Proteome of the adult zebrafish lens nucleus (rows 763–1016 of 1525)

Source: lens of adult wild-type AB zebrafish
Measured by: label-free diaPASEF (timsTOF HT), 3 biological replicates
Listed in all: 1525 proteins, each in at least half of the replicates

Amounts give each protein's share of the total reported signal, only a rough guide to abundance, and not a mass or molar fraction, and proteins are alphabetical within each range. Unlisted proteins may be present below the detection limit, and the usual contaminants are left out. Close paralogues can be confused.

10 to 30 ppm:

| Gene | Protein name |
| --- | --- |
| abcf1 | ATP-binding cassette sub-family F member 1 |
| abi2b | Abl interactor 2 isoform X1 |
| ablim3 | Actin-binding LIM protein 3 isoform X1 |
| abtb2a | Ankyrin repeat and BTB (POZ) domain-containing 2a |
| acaca | acetyl-CoA carboxylase |
| acat1 | Acetyl-CoA acetyltransferase, mitochondrial |
| acy1 | N-acyl-aliphatic-L-amino acid amidohydrolase |
| adam10a | Disintegrin and metalloproteinase domain-containing protein 10 |
| adprh | ADP-ribosylarginine hydrolase |
| ahsa1b | AHA1, activator of heat shock protein ATPase homolog 1, like |
| aida | Axin interactor, dorsalization-associated protein |
| aifm5 | Apoptosis-inducing factor 3-like |
| akr1a1b | Aldo-keto reductase family 1 member A1-B |
| alpl | Alkaline phosphatase |
| amdhd2 | N-acetylglucosamine-6-phosphate deacetylase |
| anp32b | Acidic leucine-rich nuclear phosphoprotein 32 family member |
| ap2b1 | AP complex subunit beta |
| apmap | Adipocyte plasma membrane-associated protein |
| appl1 | DCC-interacting protein 13-alpha isoform X1 |
| aprt | Adenine phosphoribosyltransferase |
| arf6b | ADP-ribosylation factor 6 |
| arl1 | ADP-ribosylation factor-like protein 1 |
| arpc5b | Actin-related protein 2/3 complex subunit 5 |
| atp2a2b | Calcium-transporting ATPase |
| atp5f1c | ATP synthase subunit gamma |
| atp5pd | ATP synthase subunit d, mitochondrial |
| atp5po | ATP synthase subunit O, mitochondrial |
| atp6v1ba | Vacuolar proton pump subunit B |
| atp6v1g1 | V-type proton ATPase subunit G |
| bdh2 | Dehydrogenase/reductase SDR family member 6 |
| ca8 | Ca8 protein |
| cab39l | Calcium-binding protein 39-like |
| cadm2a | Cell adhesion molecule 2a isoform X1 |
| cadm3 | Cell adhesion molecule 3 isoform X1 |
| calr3a | Calreticulin |
| cars1 | Cysteine--tRNA ligase, cytoplasmic |
| cavin1b | Caveolae-associated protein 1b |
| cbr1 | carbonyl reductase (NADPH) |
| ccdc6a | Ccdc6a protein |
| cdc42 | Cell division control protein 42 homolog |
| cdk5 | Cell division protein kinase 5 |
| cfl2 | Cofilin 2 (Muscle) |
| clic1 | Chloride intracellular channel protein |
| cnbpb | CCHC-type zinc finger nucleic acid binding protein |
| comtb | Catechol O-methyltransferase B |
| copa | Coatomer subunit alpha |
| copb1 | Coatomer subunit beta |
| copg2 | Coatomer subunit gamma-2 |
| coro1ca | Coronin-1C-A |
| coro1cb | Coronin |
| crlf3 | Cytokine receptor-like factor 3 |
| csrp2 | Cysteine and glycine-rich protein 2 |
| cyfip1 | Cytoplasmic FMR1-interacting protein 1 homolog |
| dctn1a | Dynactin subunit 1 |
| dctn2 | Dynactin subunit 2 |
| ddb1 | DNA damage-binding protein 1 |
| ddi2 | Protein DDI1 homolog 2 |
| ddx19b | RNA helicase |
| dnaja2b | DnaJ (Hsp40) homolog, subfamily A, member 2, like |
| dtd1 | D-aminoacyl-tRNA deacylase 1 |
| dtnbp1a | Dysbindin-A |
| ehd3 | EH domain-containing protein 3 |
| eif1axb | Eukaryotic translation initiation factor 4C |
| eif2b4 | Translation initiation factor eIF2B subunit delta |
| eif2s2 | Eukaryotic translation initiation factor 2 subunit 2 |
| eif3eb | Eukaryotic translation initiation factor 3 subunit E-B |
| eif3g | Eukaryotic translation initiation factor 3 subunit G |
| eif3ha | Eukaryotic translation initiation factor 3 subunit H-A |
| eif4e1c | Eukaryotic translation initiation factor 4E family member 1c |
| eif4ebp3l | Eukaryotic translation initiation factor 4E-binding protein 3-like |
| eif4g1a | Eukaryotic translation initiation factor 4 gamma 1 isoform X1 |
| eif4g3b | Eukaryotic translation initiation factor 4 gamma 3 isoform X1 |
| eif4h | Eukaryotic translation initiation factor 4H |
| elavl1a | ELAV-like protein |
| eloca | Elongin-C |
| epn3a | Epsin 3a |
| eprs1 | Bifunctional glutamate/proline--tRNA ligase isoform X1 |
| etf1b | Eukaryotic peptide chain release factor subunit 1 |
| fam120c | Constitutive coactivator of PPAR-gamma-like protein 2 |
| fh | Fumarate hydratase, mitochondrial |
| fkbp4 | peptidylprolyl isomerase |
| fscn1a | Fascin |
| g3bp1 | Ras GTPase-activating protein-binding protein 1 isoform X1 |
| ganabb | Glucosidase, alpha |
| gars1 | Glycine--tRNA ligase |
| gclm | GCS light chain |
| gcn1 | EIF-2-alpha kinase activator GCN1 |
| gfpt1 | glutamine--fructose-6-phosphate transaminase (isomerizing) |
| ggt1a | Glutathione hydrolase |
| gipc2 | GAIP c-terminus interacting protein 2 |
| gmfb | Glia maturation factor |
| gmppb | Mannose-1-phosphate guanylyltransferase catalytic subunit beta |
| gmps | GMP synthase (glutamine-hydrolyzing) |
| gna11a | Guanine nucleotide-binding protein subunit alpha |
| gnai2a | Guanine nucleotide-binding protein G(i) subunit alpha-2 |
| gnas | Guanine nucleotide-binding protein G(s) subunit alpha |
| gnl1 | Guanine nucleotide-binding protein-like 1 |
| got2b | Aspartate aminotransferase |
| gspt1l | Eukaryotic peptide chain release factor GTP-binding subunit |
| gstm.2 | glutathione transferase |
| h2az2a | Histone H2A.V |
| hadh | 3-hydroxyacyl-CoA dehydrogenase |
| hadhab | enoyl-CoA hydratase |
| hagh | Hydroxyacylglutathione hydrolase, mitochondrial |
| hexa | Beta-hexosaminidase |
| hikeshi | Protein Hikeshi |
| hk1 | Hexokinase-1 |
| hnrnpa0b | Heterogeneous nuclear ribonucleoprotein A0 |
| hnrpkl | Heterogeneous nuclear ribonucleoprotein K |
| hsd17b12b | Very-long-chain 3-oxoacyl-CoA reductase-B |
| hsdl1 | Inactive hydroxysteroid dehydrogenase-like protein 1 |
| hspa1b | Heat shock protein family A (Hsp70) member 1B |
| hspa4b | Heat shock 70 kDa protein 4 |
| hspd1 | 60 kDa heat shock protein, mitochondrial |
| huwe1 | HECT-type E3 ubiquitin transferase |
| hyi | Putative hydroxypyruvate isomerase |
| icn | Protein S100 |
| ide | Insulin-degrading enzyme |
| idh2 | Isocitrate dehydrogenase |
| ilf2 | Interleukin enhancer-binding factor 2 homolog |
| inf2 | Inverted formin-2 |
| ipo11 | Importin 11 |
| ipo4 | Importin-4 |
| ipo7 | Importin-7 |
| isoc1 | Isochorismatase domain-containing protein 1 |
| jcada | Junctional protein associated with coronary artery disease |
| jupb | Junction plakoglobin |
| kars1 | Lysine--tRNA ligase |
| kif1aa | Kinesin-like protein KIF1A isoform X1 |
| klc1a | Kinesin light chain |
| kpna3 | Importin subunit alpha |
| kpna6 | Importin subunit alpha |
| kpnb3 | Importin-5 isoform X1 |
| lmnb1 | Lamin B1 |
| lmo7a | LIM domain only protein 7 isoform X1 |
| LOC100001114 | Microtubule-associated protein |
| lzic | Protein LZIC |
| magoh | Protein mago nashi homolog |
| map4l | Microtubule-associated protein |
| mapk3 | Mitogen-activated protein kinase |
| mapk9 | Stress-activated protein kinase JNK |
| mcts1 | Malignant T-cell-amplified sequence 1 |
| mdka | Midkine |
| me3 | Malic enzyme |
| metap1 | Methionine aminopeptidase 1 |
| mtap | S-methyl-5'-thioadenosine phosphorylase |
| myg1 | Myg1 exonuclease |
| myh9b | Myosin-9 |
| myl12.1 | Myosin regulatory light chain 12B |
| myo18ab | Unconventional myosin-XVIIIa isoform X1 |
| myo1ea | Myosin IEa |
| nansa | Sialic acid synthase |
| napab | Alpha-soluble NSF attachment protein |
| nat16 | N-acetyltransferase 16 |
| ncam1a | Neural cell adhesion molecule 1 isoform X1 |
| nif3l1 | NIF3-like protein 1 |
| nnt | proton-translocating NAD(P)(+) transhydrogenase |
| nono | Non-POU domain-containing octamer-binding protein |
| npepl1 | Aminopeptidase-like 1 |
| oat | Ornithine aminotransferase |
| osbp | Oxysterol-binding protein |
| osgep | tRNA N6-adenosine threonylcarbamoyltransferase |
| otc | ornithine carbamoyltransferase |
| oxsr1a | Serine/threonine-protein kinase OSR1 |
| pabpc1a | Polyadenylate-binding protein 1A |
| pafah1b1a | Lissencephaly-1 homolog A |
| pah | phenylalanine 4-monooxygenase |
| pcbp2 | Pcbp2 protein |
| pdcd5 | Programmed cell death 5 |
| pdcd6 | Programmed cell death 6 |
| pdhb | Pyruvate dehydrogenase E1 component subunit beta |
| pelo | Protein pelota homolog |
| pfklb | ATP-dependent 6-phosphofructokinase |
| pgrmc2 | Membrane-associated progesterone receptor component 2 |
| pin1 | Peptidyl-prolyl cis-trans isomerase |
| pip4k2c | Phosphatidylinositol 5-phosphate 4-kinase type-2 gamma |
| plcd1b | Phosphoinositide phospholipase C |
| plpbp | Pyridoxal phosphate homeostasis protein |
| pm20d1.2 | N-fatty-acyl-amino acid synthase/hydrolase PM20D1.2 |
| pnp6 | Purine nucleoside phosphorylase |
| ppm1aa | Protein phosphatase 1A |
| ppp2cb | Serine/threonine-protein phosphatase |
| ppp2r1ba | Protein phosphatase 2, regulatory subunit A, beta a |
| ppp2r1bb | Protein phosphatase 2 (Formerly 2A), regulatory subunit A, beta isoform |
| ppp2r5eb | Serine/threonine protein phosphatase 2A regulatory subunit |
| prkar2aa | cAMP-dependent protein kinase type II-alpha regulatory subunit |
| prkg1b | cGMP-dependent protein kinase |
| prune | Exopolyphosphatase PRUNE1 |
| psmd11b | 26S proteasome non-ATPase regulatory subunit 11B |
| psmd5 | 26S proteasome non-ATPase regulatory subunit 5 |
| ptges | Prostaglandin E synthase |
| ptges3b | Prostaglandin E synthase 3 |
| ptrhd1 | peptidyl-tRNA hydrolase |
| purab | Purine-rich element-binding protein Ab |
| rab12 | RAB12, member RAS oncogene family |
| rab5b | RAB5B, member RAS oncogene family |
| rab7a | RAB7, member RAS oncogene family |
| rab9a | RAB9A, member RAS oncogene family |
| rad23aa | UV excision repair protein RAD23 |
| rad23ab | UV excision repair protein RAD23 |
| rars1 | Arginine--tRNA ligase, cytoplasmic |
| rbp2a | Cellular retinol-binding protein type II |
| reep5 | Receptor expression-enhancing protein 5 |
| rpl22l1 | Ribosomal protein L22-like 1 |
| rpl35 | Large ribosomal subunit protein uL29 |
| rpl36a | Large ribosomal subunit protein eL42 |
| rps27.1 | 40S ribosomal protein S27 |
| rpz4 | Rapunzel 4 |
| scrn3 | Secernin-3 |
| selenow2a | Selenoprotein W, 2a |
| sept8a | Septin-8-A |
| serpinb14 | Serpin B6 |
| serpinh1a | Serpin H1 |
| sh3glb1b | Endophilin-B1 |
| si:ch211-159e12.5 | Uncharacterized protein si:ch211-159e12.5 |
| si:dkey-177p2.18 | Phospholipase B1, membrane-associated |
| si:dkey-28b4.8 | Calcium-transporting ATPase |
| sirt2 | NAD-dependent protein deacetylase sirtuin-2 |
| skp1 | S-phase kinase-associated protein 1 |
| sms | Spermine synthase |
| snx12 | Snx12 protein |
| snx7 | Sorting nexin 7 |
| sorbs2a | Sorbin and SH3 domain-containing protein 2 isoform X1 |
| sparta | Spartin |
| spon1b | Spondin-1 |
| srsf3a | Serine and arginine-rich-splicing factor 3a |
| stk26 | non-specific serine/threonine protein kinase |
| stom | Erythrocyte band 7 integral membrane protein isoform X1 |
| stx4 | Placental syntaxin 4A |
| supt6h | Transcription elongation factor SPT6 |
| syncripl | Synaptotagmin binding, cytoplasmic RNA interacting protein, like |
| tatdn1 | Deoxyribonuclease TATDN1 |
| tbca | Tubulin-specific chaperone A |
| tkfc | Triokinase/FMN cyclase |
| tmem269 | Transmembrane protein 269 isoform X1 |
| tmod4 | Sk-tropomodulin |
| tsn | Translin |
| ube2kb | E2 ubiquitin-conjugating enzyme |
| ube3a | Ubiquitin-protein ligase E3A |
| ubr4 | E3 ubiquitin-protein ligase UBR4 isoform X1 |
| ufc1 | Ubiquitin-fold modifier-conjugating enzyme 1 |
| ufm1 | Ubiquitin-fold modifier 1 |
| unc119b | Protein unc-119 homolog A |
| uso1 | General vesicular transport factor p115 |
| usp24 | Ubiquitin carboxyl-terminal hydrolase 24 isoform X1 |
| vars1 | Valine--tRNA ligase |
| vps26bl/vps26b | Vacuolar protein sorting-associated protein 26B-like |
| vps29 | Vacuolar protein sorting-associated protein 29 |
| wdr77 | Methylosome protein WDR77 |
| xpo1b | Exportin 1 (CRM1 homolog, yeast) b |
| yars1 | Tyrosine--tRNA ligase, cytoplasmic |
| ykt6 | Synaptobrevin homolog YKT6 |
| zbtb8os | Protein archease |
| zgc:73324 | Coenzyme Q-binding protein COQ10 homolog, mitochondrial |